## Olig1 (Oligodendrocyte transcription factor 1) in Mus musculus

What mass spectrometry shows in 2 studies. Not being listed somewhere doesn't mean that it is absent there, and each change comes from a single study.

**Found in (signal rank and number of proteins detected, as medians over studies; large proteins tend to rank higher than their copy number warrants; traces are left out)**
• spinal cord stem cell cultures [rank 1800 of 4900 (1 study)]
• neural stem cells [rank 2000 of 4000 (1 study)]
• spinal cord neural stem cells [rank 3700 of 5400 (1 study)]